**vat1.S, LOC100036826 protein, Xenopus laevis**

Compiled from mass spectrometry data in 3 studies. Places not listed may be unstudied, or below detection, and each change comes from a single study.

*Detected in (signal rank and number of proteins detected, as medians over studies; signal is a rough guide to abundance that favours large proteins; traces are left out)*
- animal cap blastomeres | rank 250 of 740 (1 study)
- D11 blastomere | rank 230 of 430 (1 study)

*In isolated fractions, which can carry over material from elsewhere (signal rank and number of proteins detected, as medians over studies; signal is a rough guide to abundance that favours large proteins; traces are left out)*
- egg extract, sucrose gradient fraction | rank 240 of 2000 (1 study)
- D11 blastomere, aspirated subcellular portion | rank 290 of 1200 (1 study)